## Myosin-11 (Myh11), Rattus norvegicus

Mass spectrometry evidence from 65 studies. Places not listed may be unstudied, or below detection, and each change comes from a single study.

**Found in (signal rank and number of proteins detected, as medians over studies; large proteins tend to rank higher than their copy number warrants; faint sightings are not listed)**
* colon	#2 of 1800 (1 study)
* prostate	#24 of 3900 (1 study)
* neurointermediate lobe of pituitary	#85 of 7400 (2 studies, 66 to 100)
* Sertoli cells	#100 of 4400 (1 study)
* biotube graft	#74 of 1600 (1 study)
* lateral septum	#150 of 3800 (1 study)
* bone marrow mesenchymal stromal cells	#280 of 7300 (1 study)
* submandibular gland	#220 of 4700 (1 study)
* lung	#240 of 5100 (3 studies, 210 to 460)
* cardiomyocyte-neuron co-culture	#210 of 2500 (1 study)
* testis	#320 of 3000 (4 studies, 250 to 500)
* cardiomyocytes	#480 of 3500 (2 studies, 75 to 880)
* medial prefrontal cortex	#590 of 4500 (1 study)
* spleen	#510 of 2600 (1 study)
* frontal cortex	#850 of 6700 (1 study)
* heart ventricle	#510 of 2100 (1 study)
* heart	#530 of 2100 (11 studies, middle half 420 to 1100)
* cochlea	#570 of 2000 (1 study)
* skeletal muscle	#650 of 2600 (2 studies, 520 to 780)
* skin	#360 of 780 (1 study)
* medial amygdala	#890 of 4500 (1 study)
* heart left ventricle	#760 of 3300 (3 studies, 180 to 1900)
* hippocampus	#1000 of 4400 (7 studies, 590 to 2100)
* primitive heart tube	#1300 of 7100 (1 study)
* kidney	#1100 of 4000 (6 studies, 900 to 1700)
* plantaris muscle	#570 of 1100 (1 study)
* right ventricle	#540 of 1000 (1 study)
* kidney tubules	#1600 of 5900 (1 study)
* heart primordium	#1800 of 7200 (1 study)
* nucleus accumbens	#1700 of 5900 (2 studies, 540 to 2900)
* muscle	#890 of 1400 (1 study)
* glomerulus	#2000 of 6200 (1 study)
* cerebral cortex	#1600 of 3900 (1 study)
* spinal cord	#2000 of 6200 (3 studies, 850 to 3100)
* trigeminal ganglion	#1800 of 4800 (1 study)
* spermatids	#1800 of 4200 (1 study)
* brain	#1600 of 3300 (5 studies, 1000 to 2200)
* ovary	#1400 of 2300 (1 study)
* cerebellum molecular layer	#2100 of 5100 (1 study)
* spermatocytes	#2000 of 4300 (1 study)
* PC12 cells	#2000 of 3600 (1 study)
* liver	#2000 of 3300 (8 studies, middle half 940 to 2500)
* cerebellar white matter	#3400 of 4900 (1 study)

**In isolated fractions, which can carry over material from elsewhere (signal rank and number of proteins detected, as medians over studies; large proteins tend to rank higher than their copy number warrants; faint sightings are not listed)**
* spleen, extracellular matrix extract	#28 of 480 (1 study)
* frontal cortex, synaptosomes	#1800 of 6700 (1 study)

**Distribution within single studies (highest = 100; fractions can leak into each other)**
* lung 100, testis 69, spleen 34, skeletal muscle 19, down to liver 4
* lung 100, testis 50, skeletal muscle 46, kidney 12
* testis 100, kidney 34, brain 32, liver 20

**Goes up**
* Tbx18 transduction vs GFP transduction, in neonatal rat ventricular myocytes in culture: 2.2× (n=5)

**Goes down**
* TNBS-induced ulcerative colitis vs untreated control, in colon tissue of rats: 1.7× (n=3)
* 3 h after oleic acid vs before treatment, in lung tissue of rats: 2× (n=3)

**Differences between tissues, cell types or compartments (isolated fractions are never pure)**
* defect callus with scaffold vs contralateral bone, diabetic rats, 21 days, in femoral bone tissue of rats: 1.5× lower (n=4)
* kidney vs lung, in Rattus norvegicus: 4.8× lower (n=8, technical repeats)
* lung vs kidney, in Rattus norvegicus: 7.4× higher (n=4)
* skeletal muscle vs liver, both fresh frozen, in Rattus norvegicus: 4.6× higher (n=4)
* leg muscle vs kidney, in Rattus norvegicus: 4× higher (n=4)
* testis vs liver, both fresh frozen, in Rattus norvegicus: 22× higher (n=4)
* testis vs kidney, in Rattus norvegicus: 4.2× higher (n=4)
* testis vs liver, in Rattus norvegicus: 4.9× higher (n=3)